# LOC_Os10g41710 (Chloroplast chaperonin 10, putative, expressed) in Oryza sativa

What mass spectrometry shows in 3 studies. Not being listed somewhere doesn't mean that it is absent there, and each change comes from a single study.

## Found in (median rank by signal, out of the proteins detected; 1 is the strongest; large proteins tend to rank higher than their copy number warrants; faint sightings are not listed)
- leaf (Oryza sativa with Magnaporthe oryzae) | no. 450 of 1600 (1 study)
- shoot | no. 1300 of 4300 (1 study)
- shoot (Oryza sativa with Rhizoctonia solani) | no. 1400 of 4300 (1 study)
- leaf | no. 1900 of 4500 (2 studies, 450 to 3300)